== Sus scrofa PTPN11, Tyrosine-protein phosphatase non-receptor type ==

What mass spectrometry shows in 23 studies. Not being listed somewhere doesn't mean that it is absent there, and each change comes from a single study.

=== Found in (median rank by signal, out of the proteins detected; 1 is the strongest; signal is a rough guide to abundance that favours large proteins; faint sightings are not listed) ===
anterior pituitary cells | no. 760 of 6400 (1 study)
IPEC-J2 cells | no. 540 of 2000 (1 study)
IPEC-J2 cells (Sus scrofa with Salmonella enterica) | no. 610 of 2100 (1 study)
endometrium | no. 1000 of 5100 (1 study)
cerebral cortex | no. 960 of 4600 (1 study)
caudate nucleus | no. 1100 of 5100 (1 study)
pituitary gland | no. 1200 of 6400 (1 study)
pancreatic ductal organoids | no. 1500 of 8300 (1 study)
artery | no. 800 of 2100 (1 study)
left ventricle | no. 1500 of 5000 (1 study)
lung | no. 1500 of 4600 (1 study)
blood plasma | no. 710 of 1000 (1 study)
right ventricle | no. 1600 of 5000 (1 study)
right atrium | no. 1800 of 5200 (1 study)
peripheral blood mononuclear cells | no. 1300 of 2800 (1 study)
lung lower lobe | no. 1400 of 3200 (1 study)
left atrium | no. 1800 of 5200 (1 study)
lung | no. 1700 of 4200 (2 studies, 1300 to 2100)
lung upper lobe | no. 1400 of 2900 (1 study)
kidney | no. 1700 of 3300 (1 study)
jejunum | no. 1900 of 3500 (1 study)
airway leukocytes | no. 1600 of 2400 (1 study)
liver | no. 2400 of 5600 (1 study)
skeletal muscle | no. 1800 of 3000 (1 study)
ileum | no. 1900 of 3300 (1 study)
pancreas | no. 2700 of 6500 (2 studies, 2300 to 3100)
heart left ventricle | no. 2000 of 3500 (1 study)
longissimus dorsi muscle | no. 2500 of 5100 (1 study)
duodenum | no. 2300 of 3500 (1 study)
granulosa cells | no. 2800 of 4300 (1 study)